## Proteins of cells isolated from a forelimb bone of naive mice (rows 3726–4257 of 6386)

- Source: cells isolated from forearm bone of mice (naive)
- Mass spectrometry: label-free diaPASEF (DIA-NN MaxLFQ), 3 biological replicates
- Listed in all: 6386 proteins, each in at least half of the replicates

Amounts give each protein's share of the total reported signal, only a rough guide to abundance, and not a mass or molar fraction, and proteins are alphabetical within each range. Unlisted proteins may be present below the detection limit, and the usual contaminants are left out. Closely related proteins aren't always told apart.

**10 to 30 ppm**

| gene name | name |
| --- | --- |
| Abcb7 | Iron-sulfur clusters transporter ABCB7, mitochondrial |
| Abcd2 | ATP-binding cassette sub-family D member 2 |
| Abcd4 | Lysosomal cobalamin transporter ABCD4 |
| Abhd16a | Phosphatidylserine lipase ABHD16A |
| Abi3 | ABI gene family member 3 |
| Acad8 | Isobutyryl-CoA dehydrogenase, mitochondrial |
| Acadsb | Short/branched chain specific acyl-CoA dehydrogenase, mitochondrial |
| Acap2 | Arf-GAP with coiled-coil, ANK repeat and PH domain-containing protein 2 |
| Ace2 | Angiotensin-converting enzyme 2 |
| Adam12 | Disintegrin and metalloproteinase domain-containing protein 12 |
| Adap1 | ArfGAP with dual PH domains 1 |
| Adgrg1 | Adhesion G-protein coupled receptor G1 |
| Adissp | Adipose-secreted signaling protein |
| Akr1b10 | Aldo-keto reductase family 1, member B10 (aldose reductase) |
| Akt1s1 | Proline-rich AKT1 substrate 1 |
| Aldh7a1 | Alpha-aminoadipic semialdehyde dehydrogenase |
| Amfr | E3 ubiquitin-protein ligase AMFR |
| Amot | Angiomotin |
| Anapc1 | Anaphase-promoting complex subunit 1 |
| Apobec3 | DNA dC->dU-editing enzyme APOBEC-3 |
| Arf4 | ADP-ribosylation factor 4 |
| Arfip1 | Arfaptin-1 |
| Arhgap18 | Rho GTPase-activating protein 18 |
| Arhgap21 | Rho GTPase-activating protein 21 |
| Arhgef10 | Rho guanine nucleotide exchange factor 10 |
| Arih1 | E3 ubiquitin-protein ligase ARIH1 |
| Arl2 | ADP-ribosylation factor-like protein 2 |
| Armt1 | Damage-control phosphatase ARMT1 |
| Ascc2 | Activating signal cointegrator 1 complex subunit 2 |
| Atad2 | ATPase family AAA domain-containing protein 2 |
| Atg16l1 | Autophagy-related protein 16-1 |
| Atg4b | Cysteine protease ATG4B |
| B3GNT2 | N-acetyllactosaminide beta-1,3-N-acetylglucosaminyltransferase 2 |
| Babam1 | BRISC and BRCA1-A complex member 1 |
| Babam2 | BRISC and BRCA1-A complex member 2 |
| Bad | Bcl2-associated agonist of cell death |
| Bcap29 | B-cell receptor-associated protein 29 |
| Bloc1s3 | Biogenesis of lysosome-related organelles complex 1 subunit 3 |
| Bod1l | Biorientation of chromosomes in cell division protein 1-like 1 |
| Borcs7 | BLOC-1-related complex subunit 7 |
| Brd9 | Bromodomain-containing protein 9 |
| Brox | BRO1 domain-containing protein BROX |
| Bst1 | ADP-ribosyl cyclase/cyclic ADP-ribose hydrolase 2 |
| Bud13 | BUD13 homolog |
| C2cd5 | C2 domain-containing protein 5 |
| Cacna2d1 | Voltage-dependent calcium channel subunit alpha-2/delta-1 |
| Calhm6 | Calcium homeostasis modulator protein 6 |
| Camk1 | Calcium/calmodulin-dependent protein kinase type 1 |
| Camk1d | Calcium/calmodulin-dependent protein kinase type 1D |
| Camk2g | Calcium/calmodulin-dependent protein kinase type II subunit gamma |
| Cand2 | Cullin-associated NEDD8-dissociated protein 2 |
| Casp2 | Caspase-2 |
| Cbr2 | Carbonyl reductase [NADPH] 2 |
| Cbr4 | 3-oxoacyl-[acyl-carrier-protein] reductase |
| Cc2d1a | Coiled-coil and C2 domain-containing protein 1A |
| Ccdc186 | Coiled-coil domain-containing protein 186 |
| Ccdc51 | Mitochondrial potassium channel |
| Ccdc77 | Coiled-coil domain-containing protein 77 |
| Ccna2 | Cyclin-A2 |
| Cd22 | B-cell receptor CD22 |
| Cdc16 | Cell division cycle protein 16 homolog |
| Cdc45 | Cell division control protein 45 homolog |
| Cdc73 | Parafibromin |
| Cdipt | CDP-diacylglycerol--inositol 3-phosphatidyltransferase |
| Cdyl | Chromodomain Y-like protein |
| Cenpc | Centromere protein C |
| Cenpv | Centromere protein V |
| Cert1 | Ceramide transfer protein |
| Cetn3 | Centrin-3 |
| Cfl2 | Cofilin-2 |
| Chaf1a | Chromatin assembly factor 1 subunit A |
| Chchd4 | Mitochondrial intermembrane space import and assembly protein 40 |
| Chchd6 | MICOS complex subunit Mic25 |
| Chil4 | Chitinase-like protein 4 |
| Ciao2b | Cytosolic iron-sulfur assembly component 2B |
| Cks1b | Cyclin-dependent kinases regulatory subunit 1 |
| Clasp1 | CLIP-associating protein 1 |
| Clasp2 | CLIP-associating protein 2 |
| Clgn | Calmegin |
| Cmas | N-acylneuraminate cytidylyltransferase |
| Cnot4 | CCR4-NOT transcription complex subunit 4 |
| Cnot7 | CCR4-NOT transcription complex subunit 7 |
| Cnrip1 | CB1 cannabinoid receptor-interacting protein 1 |
| Cog6 | Conserved oligomeric Golgi complex subunit 6 |
| Col25a1 | Collagen alpha-1(XXV) chain |
| Col4a2 | Collagen alpha-2(IV) chain |
| Col9a1 | Collagen alpha-1(IX) chain |
| Commd4 | COMM domain-containing protein 4 |
| Comtd1 | Catechol O-methyltransferase domain-containing protein 1 |
| Cops7a | COP9 signalosome complex subunit 7a |
| Cox6a2 | Cytochrome c oxidase subunit 6A2, mitochondrial |
| Cpd | Carboxypeptidase D |
| Cplx2 | Complexin-2 |
| Cpn1 | Carboxypeptidase N catalytic chain |
| Cpt1b | Carnitine O-palmitoyltransferase 1, muscle isoform |
| Cracr2a | EF-hand calcium-binding domain-containing protein 4B |
| Cstf2t | Cleavage stimulation factor subunit 2 tau variant |
| Ctnna1 | Catenin alpha-1 |
| Ctps2 | CTP synthase 2 |
| Cul4b | Cullin-4B |
| Cxxc1 | CXXC-type zinc finger protein 1 |
| Cyb5r4 | Cytochrome b5 reductase 4 |
| Dab2ip | Disabled homolog 2-interacting protein |
| Dag1 | Dystroglycan 1 |
| Dap3 | Small ribosomal subunit protein mS29 |
| Dars2 | Aspartate--tRNA ligase, mitochondrial |
| Dbr1 | Lariat debranching enzyme |
| Dcaf7 | DDB1- and CUL4-associated factor 7 |
| Dclk2 | Serine/threonine-protein kinase DCLK2 |
| Ddx18 | ATP-dependent RNA helicase DDX18 |
| Dennd4b | DENN domain-containing protein 4B |
| Dhdh | Trans-1,2-dihydrobenzene-1,2-diol dehydrogenase |
| Dhx38 | RNA helicase |
| Dis3l2 | DIS3-like exonuclease 2 |
| Dixdc1 | Dixin |
| Dlg1 | Disks large homolog 1 |
| Dlgap5 | Disks large-associated protein 5 |
| Dmap1 | DNA methyltransferase 1-associated protein 1 |
| Dnajc1 | DnaJ homolog subfamily C member 1 |
| Dnttip1 | Deoxynucleotidyltransferase terminal-interacting protein 1 |
| Dock7 | Dedicator of cytokinesis protein 7 |
| Dohh | Deoxyhypusine hydroxylase |
| Dpm3 | Dolichol-phosphate mannosyltransferase subunit 3 |
| Dpp9 | Dipeptidyl peptidase 9 |
| Drosha | Ribonuclease 3 |
| Dync1li2 | Cytoplasmic dynein 1 light intermediate chain 2 |
| Dysf | Dysferlin |
| Ebp | 3-beta-hydroxysteroid-Delta(8),Delta(7)-isomerase |
| Echdc2 | Enoyl-CoA hydratase domain-containing protein 2, mitochondrial |
| Eci2 | Enoyl-CoA delta isomerase 2 |
| Ecm1 | Extracellular matrix protein 1 |
| Edem3 | ER degradation-enhancing alpha-mannosidase-like protein 3 |
| Eif2ak2 | Interferon-induced, double-stranded RNA-activated protein kinase |
| Eif2b2 | Translation initiation factor eIF2B subunit beta |
| Eif2s3y | Eukaryotic translation initiation factor 2 subunit 3, Y-linked |
| Elf4 | ETS-related transcription factor Elf-4 |
| Elp2 | Elongator complex protein 2 |
| Elp3 | Elongator complex protein 3 |
| Emc3 | ER membrane protein complex subunit 3 |
| Erlin2 | Erlin-2 |
| Ermap | Erythroid membrane-associated protein |
| Ero1b | ERO1-like protein beta |
| Exoc6 | Exocyst complex component 6 |
| Exosc5 | Exosome complex component RRP46 |
| Exosc8 | Exosome complex component RRP43 |
| Exosc9 | Exosome complex component RRP45 |
| Fam114a2 | Protein FAM114A2 |
| Fam234b | Protein FAM234B |
| Fam241a | Uncharacterized protein FAM241A |
| Fbxo22 | F-box only protein 22 |
| Fgd1 | FYVE, RhoGEF and PH domain-containing protein 1 |
| Fhod1 | FH1/FH2 domain-containing protein 1 |
| Fhod3 | FH1/FH2 domain-containing protein 3 |
| Fkbp10 | Peptidyl-prolyl cis-trans isomerase FKBP10 |
| Fkbp8 | Peptidyl-prolyl cis-trans isomerase FKBP8 |
| Fli1 | Friend leukemia integration 1 transcription factor |
| Fnbp4 | Formin-binding protein 4 |
| Foxo3 | Forkhead box protein O3 |
| Fry | Protein furry homolog |
| Fto | Alpha-ketoglutarate-dependent dioxygenase FTO |
| Fundc2 | FUN14 domain-containing protein 2 |
| Fut11 | GDP-fucose protein O-fucosyltransferase 4 |
| Fxyd5 | FXYD domain-containing ion transport regulator 5 |
| Galt | Galactose-1-phosphate uridylyltransferase |
| Gbp3 | Guanylate-binding protein 3 |
| Gbp9 | Guanylate-binding protein 9 |
| Gcdh | Glutaryl-CoA dehydrogenase, mitochondrial |
| Gch1 | GTP cyclohydrolase 1 |
| Ggt5 | Glutathione hydrolase 5 proenzyme |
| Gimap8 | GTPase IMAP family member 8 |
| Gins2 | DNA replication complex GINS protein PSF2 |
| Gipc1 | PDZ domain-containing protein GIPC1 |
| Gm11639 | Predicted gene 11639 |
| Gmds | GDP-mannose 4,6 dehydratase |
| Gnaq | Guanine nucleotide-binding protein G(q) subunit alpha |
| Gnl1 | Guanine nucleotide-binding protein-like 1 |
| Gnl2 | Nucleolar GTP-binding protein 2 |
| Gnl3 | Guanine nucleotide-binding protein-like 3 |
| Gnl3l | Guanine nucleotide-binding protein-like 3-like protein |
| Golga3 | Golgin subfamily A member 3 |
| Golph3l | Golgi phosphoprotein 3-like |
| Gopc | Golgi-associated PDZ and coiled-coil motif-containing protein |
| Gpaa1 | GPI-anchor transamidase component GPAA1 |
| Gpalpp1 | GPALPP motifs-containing protein 1 |
| Gpatch8 | G patch domain-containing protein 8 |
| Gpcpd1 | Glycerophosphocholine phosphodiesterase GPCPD1 |
| Grap2 | GRB2-related adaptor protein 2 |
| Grk6 | G protein-coupled receptor kinase 6 |
| Grm1 | Metabotropic glutamate receptor 1 |
| Gtf3c1 | General transcription factor 3C polypeptide 1 |
| Gxylt1 | Glucoside xylosyltransferase 1 |
| H2-Q7 | H-2 class I histocompatibility antigen, Q7 alpha chain |
| H2-T24 | Histocompatibility 2, T region locus 24 |
| Hccs | Holocytochrome c-type synthase |
| Hdhd5 | Haloacid dehalogenase-like hydrolase domain-containing 5 |
| Heatr1 | HEAT repeat-containing protein 1 |
| Hectd4 | HECT domain E3 ubiquitin protein ligase 4 |
| Herc4 | Probable E3 ubiquitin-protein ligase HERC4 |
| Hexim1 | Protein HEXIM1 |
| Hsbp1 | Heat shock factor-binding protein 1 |
| Hsd17b8 | (3R)-3-hydroxyacyl-CoA dehydrogenase |
| Hsdl1 | Inactive hydroxysteroid dehydrogenase-like protein 1 |
| Htra3 | Serine protease HTRA3 |
| Ifih1 | Interferon-induced helicase C domain-containing protein 1 |
| Iglv1 | Immunoglobulin lambda variable 1 |
| Igsf1 | Immunoglobulin superfamily member 1 |
| Ikbkg | NF-kappa-B essential modulator |
| Ikzf3 | Zinc finger protein Aiolos |
| Il1rap | Interleukin-1 receptor accessory protein |
| Il36g | Interleukin-36 gamma |
| Imp3 | U3 small nucleolar ribonucleoprotein protein IMP3 |
| Inpp4a | Inositol polyphosphate-4-phosphatase type I A |
| Ints12 | Integrator complex subunit 12 |
| IntS13 | Integrator complex subunit 13 |
| Ints4 | Integrator complex subunit 4 |
| Ipcef1 | Interactor protein for cytohesin exchange factors 1 |
| Irag2 | Inositol 1,4,5-triphosphate receptor associated 2 |
| Irak3 | Interleukin-1 receptor-associated kinase 3 |
| Irf2bp1 | Interferon regulatory factor 2-binding protein 1 |
| Irs1 | Insulin receptor substrate 1 |
| Isoc2a | Isochorismatase domain-containing protein 2A |
| Itga2 | Integrin alpha-2 |
| Itgad | Integrin alpha-D |
| Itgav | Integrin alpha-V |
| Itpr1 | Inositol 1,4,5-trisphosphate-gated calcium channel ITPR1 |
| Itpr3 | Inositol 1,4,5-trisphosphate-gated calcium channel ITPR3 |
| Kcmf1 | E3 ubiquitin-protein ligase KCMF1 |
| Kera | Keratocan |
| Kiaa2013 | Uncharacterized protein KIAA2013 |
| Kin | DNA/RNA-binding protein KIN17 |
| Klhl41 | Kelch-like protein 41 |
| Kndc1 | Kinase non-catalytic C-lobe domain-containing protein 1 |
| Kntc1 | Kinetochore-associated protein 1 |
| Kras | GTPase KRas |
| Lancl1 | Glutathione S-transferase LANCL1 |
| Lgmn | Legumain |
| Lima1 | LIM domain and actin-binding protein 1 |
| Limd1 | LIM domain-containing protein 1 |
| Lrmda | Leucine-rich melanocyte differentiation-associated protein |
| Lrrc57 | Leucine-rich repeat-containing protein 57 |
| Lsm12 | Protein LSM12 |
| Mad1l1 | Mitotic spindle assembly checkpoint protein MAD1 |
| Madd | MAP kinase-activating death domain protein |
| Malt1 | Mucosa-associated lymphoid tissue lymphoma translocation protein 1 homolog |
| Man1a1 | Mannosyl-oligosaccharide 1,2-alpha-mannosidase IA |
| Maoa | Amine oxidase [flavin-containing] A |
| Mapkapk2 | MAP kinase-activated protein kinase 2 |
| Mccc2 | Methylcrotonoyl-CoA carboxylase beta chain, mitochondrial |
| Mcee | Methylmalonyl-CoA epimerase, mitochondrial |
| Mctp1 | Multiple C2 and transmembrane domain-containing protein 1 |
| Mdc1 | Mediator of DNA damage checkpoint protein 1 |
| Meaf6 | Chromatin modification-related protein MEAF6 |
| Mettl26 | Methyltransferase-like 26 |
| Mfap4 | Microfibril-associated glycoprotein 4 |
| Mff | Mitochondrial fission factor |
| Mgam2-ps | Maltase-glucoamylase 2, pseudogene |
| Mgst3 | Glutathione S-transferase 3, mitochondrial |
| Mme | Neprilysin |
| Mndal | Myeloid cell nuclear differentiation antigen-like protein |
| Mob2 | MOB kinase activator 2 |
| Mpp7 | MAGUK p55 subfamily member 7 |
| Mrpl1 | Large ribosomal subunit protein uL1m |
| Mrpl15 | Large ribosomal subunit protein uL15m |
| Mrpl18 | Large ribosomal subunit protein uL18m |
| Mrpl24 | Large ribosomal subunit protein uL24m |
| Mrpl28 | Large ribosomal subunit protein bL28m |
| Mrpl38 | Large ribosomal subunit protein mL38 |
| Mrpl39 | Large ribosomal subunit protein mL39 |
| Mrpl41 | Large ribosomal subunit protein mL41 |
| Mrpl43 | Large ribosomal subunit protein mL43 |
| Mrpl50 | Large ribosomal subunit protein mL50 |
| Mrpl53 | Large ribosomal subunit protein mL53 |
| Mrpl57 | Large ribosomal subunit protein mL63 |
| Mrpl9 | Large ribosomal subunit protein bL9m |
| Mrps5 | Small ribosomal subunit protein uS5m |
| Msi2 | RNA-binding protein Musashi homolog 2 |
| Mt-Cyb | Cytochrome b |
| Mtmr1 | Phosphatidylinositol-3-phosphate phosphatase MTMR1 |
| Mtmr12 | Myotubularin-related protein 12 |
| Mtmr4 | Phosphatidylinositol-3,5-bisphosphate 3-phosphatase MTMR4 |
| Mtor | Serine/threonine-protein kinase mTOR |
| Myo1e | Unconventional myosin-Ie |
| Nadk2 | NAD kinase 2, mitochondrial |
| Nae1 | NEDD8-activating enzyme E1 regulatory subunit |
| Nagk | N-acetyl-D-glucosamine kinase |
| Ncapg2 | Condensin-2 complex subunit G2 |
| Necap1 | Adaptin ear-binding coat-associated protein 1 |
| Nedd9 | Enhancer of filamentation 1 |
| Nelfcd | Negative elongation factor D |
| Nelfe | Negative elongation factor E |
| Neu1 | Sialidase-1 |
| Nit1 | Deaminated glutathione amidase |
| Nln | Neurolysin, mitochondrial |
| Nlrx1 | NLR family member X1 |
| Nob1 | RNA-binding protein NOB1 |
| Nol9 | Polynucleotide 5'-hydroxyl-kinase NOL9 |
| Nop14 | Nucleolar protein 14 |
| Nosip | Nitric oxide synthase-interacting protein |
| Npr1 | Atrial natriuretic peptide receptor 1 |
| Nsdhl | Sterol-4-alpha-carboxylate 3-dehydrogenase, decarboxylating |
| Nt5dc1 | 5'-nucleotidase domain-containing protein 1 |
| Nudt19 | Acyl-coenzyme A diphosphatase NUDT19 |
| Nusap1 | Nucleolar and spindle-associated protein 1 |
| Oard1 | ADP-ribose glycohydrolase OARD1 |
| Oas1a | 2'-5'-oligoadenylate synthase 1A |
| Olfml2b | Olfactomedin-like protein 2B |
| Orc6 | Origin recognition complex subunit 6 |
| Os9 | Protein OS-9 |
| Osbpl9 | Oxysterol-binding protein-related protein 9 |
| Oxa1l | Mitochondrial inner membrane protein OXA1L |
| P4ha1 | Prolyl 4-hydroxylase subunit alpha-1 |
| Pabpc1l | Polyadenylate-binding protein 1-like |
| Pam16 | Mitochondrial import inner membrane translocase subunit TIM16 |
| Papss2 | Bifunctional 3'-phosphoadenosine 5'-phosphosulfate synthase 2 |
| Parn | Poly(A)-specific ribonuclease PARN |
| Parp14 | Protein mono-ADP-ribosyltransferase PARP14 |
| Parp3 | Protein mono-ADP-ribosyltransferase PARP3 |
| Pcyt2 | Ethanolamine-phosphate cytidylyltransferase |
| Pdia5 | Protein disulfide-isomerase A5 |
| Pfkfb3 | 6-phosphofructo-2-kinase |
| Pgam5 | Serine/threonine-protein phosphatase PGAM5, mitochondrial |
| Pgbd1 | PiggyBac transposable element-derived 1 |
| Phf2 | Lysine-specific demethylase PHF2 |
| Pih1d1 | PIH1 domain-containing protein 1 |
| Pip4k2b | Phosphatidylinositol 5-phosphate 4-kinase type-2 beta |
| Pirb | Paired immunoglobulin-like receptor B |
| Plcb3 | 1-phosphatidylinositol 4,5-bisphosphate phosphodiesterase beta-3 |
| Plcl2 | Inactive phospholipase C-like protein 2 |
| Plppr4 | Phospholipid phosphatase-related protein type 4 |
| Pls3 | Plastin-3 |
| Plscr4 | Phospholipid scramblase 4 |
| Pltp | Phospholipid transfer protein |
| Plxnb2 | Plexin-B2 |
| Pofut1 | GDP-fucose protein O-fucosyltransferase 1 |
| Pole | DNA polymerase epsilon catalytic subunit A |
| Polr2e | DNA-directed RNA polymerases I, II, and III subunit RPABC1 |
| Polr2j | DNA-directed RNA polymerase II subunit RPB11 |
| Polr2l | DNA-directed RNA polymerases I, II, and III subunit RPABC5 |
| Polr2m | DNA-directed RNA polymerase II subunit GRINL1A |
| Pou2f1/Pou2f2 | POU domain, class 2, transcription factor 1 |
| Ppil4 | Peptidyl-prolyl cis-trans isomerase-like 4 |
| Ppl | Periplakin |
| Ppm1b | Protein phosphatase 1B |
| Ppm1h | Protein phosphatase 1H |
| Ppp2ca | Serine/threonine-protein phosphatase 2A catalytic subunit alpha isoform |
| Ppp4r2 | Serine/threonine-protein phosphatase 4 regulatory subunit 2 |
| Ppp4r3a | Serine/threonine-protein phosphatase 4 regulatory subunit 3A |
| Prg3 | Proteoglycan 3 |
| Prim2 | DNA primase large subunit |
| Prkacb | cAMP-dependent protein kinase catalytic subunit beta |
| Prkra | Interferon-inducible double-stranded RNA-dependent protein kinase activator A |
| Prmt3 | Protein arginine N-methyltransferase 3 |
| Prpf18 | Pre-mRNA-splicing factor 18 |
| Prpf40b/Prpf40a | Pre-mRNA-processing factor 40 homolog B |
| Prpsap1 | Phosphoribosyl pyrophosphate synthase-associated protein 1 |
| Psd4 | PH and SEC7 domain-containing protein 4 |
| Psmg2 | Proteasome assembly chaperone 2 |
| Psmg3 | Proteasome assembly chaperone 3 |
| Psmg4 | Proteasome assembly chaperone 4 |
| Ptges2 | Prostaglandin E synthase 2 |
| Ptgr3 | Prostaglandin reductase-3 |
| Ptpn2 | Tyrosine-protein phosphatase non-receptor type 2 |
| Ptpra | Receptor-type tyrosine-protein phosphatase alpha |
| Ptpro | Receptor-type tyrosine-protein phosphatase O |
| Pum1 | Pumilio homolog 1 |
| Pum2 | Pumilio homolog 2 |
| Pus1 | Pseudouridylate synthase 1 homolog |
| Q8C5K5 | Uncharacterized protein CXorf38 homolog |
| Qrich1 | Transcriptional regulator QRICH1 |
| Rabep1 | Rab GTPase-binding effector protein 1 |
| Rabgef1 | Rab5 GDP/GTP exchange factor |
| Rad51ap1 | RAD51-associated protein 1 |
| Ranbp6 | Ran-binding protein 6 |
| Rap1gap2 | Rap1 GTPase-activating protein 2 |
| Rassf5 | Ras association domain-containing protein 5 |
| Rbks | Ribokinase |
| Rbm5 | RNA-binding protein 5 |
| Rbm6 | RNA-binding motif protein 6 |
| Recql4 | ATP-dependent DNA helicase Q4 |
| Reps1 | RalBP1-associated Eps domain-containing protein 1 |
| Rgs10 | Regulator of G-protein signaling 10 |
| Rgs18 | Regulator of G-protein signaling 18 |
| Rhob | Rho-related GTP-binding protein RhoB |
| Ric8a | Chaperone Ric-8A |
| Rif1 | Telomere-associated protein RIF1 |
| Rilp | Rab-interacting lysosomal protein |
| Rin2 | Ras and Rab interactor 2 |
| Rnf128 | E3 ubiquitin-protein ligase RNF128 |
| Rnf212b | E3 ubiquitin-protein ligase RNF212B |
| Rpap3 | RNA polymerase II-associated protein 3 |
| Rpl37a | Large ribosomal subunit protein eL43 |
| Rps6ka4 | Ribosomal protein S6 kinase alpha-4 |
| Rps6kb1 | Ribosomal protein S6 kinase beta-1 |
| Rps6kb2 | Ribosomal protein S6 kinase beta-2 |
| Rragc | Ras-related GTP-binding protein C |
| Rrp12 | RRP12-like protein |
| Rrp15 | RRP15-like protein |
| Rrs1 | Ribosome biogenesis regulatory protein homolog |
| Rundc1 | RUN domain-containing protein 1 |
| Rwdd4 | RWD domain-containing protein 4 |
| Sap30bp | SAP30-binding protein |
| Satb1 | DNA-binding protein SATB1 |
| Scaf8 | SR-related and CTD-associated factor 8 |
| Scamp1 | Secretory carrier-associated membrane protein 1 |
| Scly | Selenocysteine lyase |
| Sdk2 | Protein sidekick-2 |
| Sec13 | Protein SEC13 homolog |
| Sec24b | Sec24-related gene family, member B (S. cerevisiae) |
| Selenom | Selenoprotein M |
| Selenoo | Protein adenylyltransferase SelO, mitochondrial |
| Serpina10 | Protein Z-dependent protease inhibitor |
| Serpina1e | Alpha-1-antitrypsin 1-5 |
| Setd3 | Actin-histidine N-methyltransferase |
| Setx | Probable helicase senataxin |
| Sez6l | Seizure 6-like protein |
| Sf3b4 | Splicing factor 3B subunit 4 |
| Sgf29 | SAGA-associated factor 29 |
| Sh3rf1 | E3 ubiquitin-protein ligase SH3RF1 |
| Shcbp1 | SHC SH2 domain-binding protein 1 |
| Skp2 | S-phase kinase-associated protein 2 |
| Skt | Sickle tail protein |
| Slain2 | SLAIN motif-containing protein 2 |
| Slc12a9 | Solute carrier family 12 member 9 |
| Slc25a1 | Tricarboxylate transport protein, mitochondrial |
| Slc25a10 | Mitochondrial dicarboxylate carrier |
| Slc25a51 | Mitochondrial nicotinamide adenine dinucleotide transporter SLC25A51 |
| Slc66a2 | Solute carrier family 66 member 2 |
| Slmap | Sarcolemmal membrane-associated protein |
| Smdt1 | Essential MCU regulator, mitochondrial |
| Smg6 | Telomerase-binding protein EST1A |
| Smim20 | Small integral membrane protein 20 |
| Snf8 | Vacuolar-sorting protein SNF8 |
| Snrnp27 | U4/U6.U5 small nuclear ribonucleoprotein 27 kDa protein |
| Sntb2 | Beta-2-syntrophin |
| Snx20 | Sorting nexin-20 |
| Snx32 | Sorting nexin-32 |
| Snx33 | Sorting nexin-33 |
| Sox5/Sox6 | Transcription factor SOX-5 |
| Sp3 | Transcription factor Sp3 |
| Spp1 | Osteopontin |
| Spty2d1 | Protein SPT2 homolog |
| Srsf4 | Serine/arginine-rich splicing factor 4 |
| Ssna1 | Microtubule nucleation factor SSNA1 |
| Stap1 | Signal-transducing adaptor protein 1 |
| Stat5b | Signal transducer and activator of transcription 5B |
| Stk32b | Serine/threonine-protein kinase 32B |
| Strbp | Spermatid perinuclear RNA-binding protein |
| Strip1 | Striatin-interacting protein 1 |
| Sts | Steryl-sulfatase |
| Stx2 | Syntaxin-2 |
| Stx6 | Syntaxin-6 |
| Sult1a1 | Sulfotransferase 1A1 |
| Sun1 | SUN domain-containing protein 1 |
| Supt4h1a/Supt4h1b | Transcription elongation factor SPT4-A |
| Suv39h1 | Histone-lysine N-methyltransferase SUV39H1 |
| Svip | Small VCP/p97-interacting protein |
| Synm | Synemin |
| Tab1 | TGF-beta-activated kinase 1 and MAP3K7-binding protein 1 |
| Tapbpl | Tapasin-related protein |
| Tarbp1 | tRNA (guanosine(18)-2'-O)-methyltransferase TARBP1 |
| Tbc1d1 | TBC1 domain family member 1 |
| Tbc1d2b | TBC1 domain family member 2B |
| Tbl2 | Transducin beta-like protein 2 |
| Tcp11l2 | T-complex protein 11-like protein 2 |
| Tes | Testin |
| Tgfb1 | Transforming growth factor beta-1 proprotein |
| Thoc3 | THO complex subunit 3 |
| Tiam1 | Rho guanine nucleotide exchange factor TIAM1 |
| Timm10b | Mitochondrial import inner membrane translocase subunit Tim10 B |
| Tinagl1 | Tubulointerstitial nephritis antigen-like |
| Tk1 | Thymidine kinase, cytosolic |
| Tkfc | Triokinase/FMN cyclase |
| Tma16 | Translation machinery-associated protein 16 |
| Tmco1 | Calcium load-activated calcium channel |
| Tmem160 | Transmembrane protein 160 |
| Tmem63a | Mechanosensitive cation channel TMEM63A |
| Tnxb | Tenascin XB |
| Tom1l2 | TOM1-like protein 2 |
| Tomm40 | Mitochondrial import receptor subunit TOM40 homolog |
| Top3b | DNA topoisomerase 3-beta-1 |
| Tor1a | Torsin-1A |
| Tor3a | Torsin-3A |
| Tox4 | TOX high mobility group box family member 4 |
| Tprg1l | Tumor protein p63-regulated gene 1-like protein |
| Tpx2 | Targeting protein for Xklp2 |
| Trappc9 | Trafficking protein particle complex subunit 9 |
| Trem3 | Triggering receptor expressed on myeloid cells 3 |
| Trim25 | E3 ubiquitin/ISG15 ligase TRIM25 |
| Trim33 | E3 ubiquitin-protein ligase TRIM33 |
| Triobp | TRIO and F-actin-binding protein |
| Trmt5 | tRNA (guanine(37)-N(1))-methyltransferase |
| Tspan14 | Tetraspanin-14 |
| Ttc1 | Tetratricopeptide repeat protein 1 |
| Ttc27 | Tetratricopeptide repeat protein 27 |
| Tubgcp2 | Gamma-tubulin complex component 2 |
| Uap1 | UDP-N-acetylhexosamine pyrophosphorylase |
| Ubap2 | Ubiquitin-associated protein 2 |
| Ubash3a | Ubiquitin-associated and SH3 domain-containing protein A |
| Ube2e1/Ube2e3/Ube2e2 | Ubiquitin-conjugating enzyme E2 E1 |
| Ube2f | NEDD8-conjugating enzyme UBE2F |
| Ubr5 | E3 ubiquitin-protein ligase UBR5 |
| Ubxn4 | UBX domain-containing protein 4 |
| Uck1 | Uridine-cytidine kinase 1 |
| Ufl1 | E3 UFM1-protein ligase 1 |
| Ugt2b1 | UDP-glucuronosyltransferase |
| Usp39 | Ubiquitin carboxyl-terminal hydrolase 39 |
| Usp8 | Ubiquitin carboxyl-terminal hydrolase 8 |
| Utp11 | Probable U3 small nucleolar RNA-associated protein 11 |
| Virma | Protein virilizer homolog |
| Vps11 | Vacuolar protein sorting-associated protein 11 homolog |
| Vps16 | Vacuolar protein sorting-associated protein 16 homolog |
| Vps33b | Vacuolar protein sorting-associated protein 33B |
| Vti1a | Vesicle transport through interaction with t-SNAREs homolog 1A |
| Washc2 | WASH complex subunit 2 |
| Wdr12 | Ribosome biogenesis protein WDR12 |
| Wdr45 | WD repeat domain phosphoinositide-interacting protein 4 |
| Wdr55 | WD repeat-containing protein 55 |
| Wdr91 | WD repeat-containing protein 91 |
| Wfs1 | Wolframin |
| Wipi2 | WD repeat domain phosphoinositide-interacting protein 2 |
| Wiz | Protein Wiz |
| Wrn | Bifunctional 3'-5' exonuclease/ATP-dependent helicase WRN |
| Xpo4 | Exportin-4 |
| Xpr1 | Solute carrier family 53 member 1 |
| Xrcc6 | X-ray repair cross-complementing protein 6 |
| Xylt1 | Xylosyltransferase 1 |
| Zc3h13 | Zinc finger CCCH domain-containing protein 13 |
| Zc3hc1 | Zinc finger C3HC-type protein 1 |
| Znf148 | Zinc finger protein 148 |
| Znf326 | DBIRD complex subunit ZNF326 |
| Znf516 | Zinc finger protein 516 |
| Znrd2 | Protein ZNRD2 |